SM 34:1;O3

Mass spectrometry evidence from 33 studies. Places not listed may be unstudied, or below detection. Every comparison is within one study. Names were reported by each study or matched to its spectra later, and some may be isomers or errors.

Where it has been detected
* liver (Mus musculus) — 4 studies
* blood serum (Homo sapiens) — 3 studies
* blood plasma (Homo sapiens) — 2 studies
* brain (Mus musculus) — 2 studies
* skeletal muscle (Mus musculus) — 2 studies
* basal ganglia (Mus musculus) — 2 studies
* cerebellum (Mus musculus) — 2 studies
* cerebral cortex (Mus musculus) — 2 studies
* hippocampus (Mus musculus) — 2 studies
* hypothalamus (Mus musculus) — 2 studies
* medulla (Mus musculus) — 2 studies
* midbrain (Mus musculus) — 2 studies
* olfactory bulb (Mus musculus) — 2 studies
* pons (Mus musculus) — 2 studies
* thalamus (Mus musculus) — 2 studies
* blood serum (Rattus norvegicus) — 2 studies
* blood serum (Bos taurus) — 1 study
* 17CM98 cells (Canis lupus familiaris) — 1 study
* Angus cells (Canis lupus familiaris) — 1 study
* CML10C2 cells (Canis lupus familiaris) — 1 study
* CMT27 cells (Canis lupus familiaris) — 1 study
* HMPOS cells (Canis lupus familiaris) — 1 study
* Kinsey cells (Canis lupus familiaris) — 1 study
* OS24 cells (Canis lupus familiaris) — 1 study
* OSA8 cells (Canis lupus familiaris) — 1 study
* Yamane cells (Canis lupus familiaris) — 1 study
* skeletal muscle (Danio rerio) — 1 study
* whole body (Haemonchus contortus) — 1 study
* tongue (Homo sapiens) — 1 study
* induced pluripotent stem cells (Homo sapiens) — 1 study
* pluripotent stem cells (Homo sapiens) — 1 study
* definitive endoderm (Homo sapiens) — 1 study
* anterior foregut endoderm (Homo sapiens) — 1 study
* lung progenitor cells (Homo sapiens) — 1 study
* A375 cells (Homo sapiens) — 1 study
* aortic valve (Homo sapiens) — 1 study
* U2OS cells (Homo sapiens) — 1 study
* MIA PaCa-2 cells (Homo sapiens) — 1 study
* blood (Homo sapiens) — 1 study
* adrenal gland (Mus musculus) — 1 study
* brown adipose tissue (Mus musculus) — 1 study
* ear skin (Mus musculus) — 1 study
* eye (Mus musculus) — 1 study
* feces (Mus musculus) — 1 study
* kidney (Mus musculus) — 1 study
* small intestine (Mus musculus) — 1 study
* testis (Mus musculus) — 1 study
* white adipose tissue (Mus musculus) — 1 study
* blood serum (Mus musculus) — 1 study
* adipose tissue (Mus musculus) — 1 study
* blood plasma (Mus musculus) — 1 study
* lung (Mus musculus) — 1 study
* CD8+ T cells (Mus musculus) — 1 study
* bone marrow-derived macrophages (Mus musculus) — 1 study
* blood serum (Oncorhynchus mykiss) — 1 study
* blood plasma (Rattus norvegicus) — 1 study
* gastrocnemius muscle (Rattus norvegicus) — 1 study
* heart (Rattus norvegicus) — 1 study
* lung (Rattus norvegicus) — 1 study

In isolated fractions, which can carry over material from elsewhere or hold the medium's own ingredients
* skeletal muscle, mitochondria (Mus musculus) — 1 study

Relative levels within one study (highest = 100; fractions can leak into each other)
* Mus musculus: olfactory bulb 100, cerebellum 88, thalamus 86, medulla 86, down to hippocampus 45

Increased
* vemurafenib-resistant vs parental [human A375 melanoma cells]: 50× (n=4)
* fibrotic vs mildly diseased section [tricuspid aortic valve tissue from female patients with fibro-calcific aortic valve disease]: 4.1× (n=6)
* calcific vs mildly diseased section [tricuspid aortic valve tissue from female patients with fibro-calcific aortic valve disease]: 5.8× (n=6)
* calcific vs mildly diseased section [tricuspid aortic valve tissue from male patients with fibro-calcific aortic valve disease]: 2× (n=8)
* calcific vs mildly diseased section [bicuspid aortic valve tissue from female patients with fibro-calcific aortic valve disease]: 3.4× (n=4)
* phosphoethanolamine (5 days) vs control medium [activated OT-I CD8+ T cells from mice expanded in culture]: 1.6× (n=5)

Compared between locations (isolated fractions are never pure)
* olfactory bulb vs cerebral cortex [brain regions of 92-week-old wild-type C57BL/6N mice]: 1.5× higher (n=15)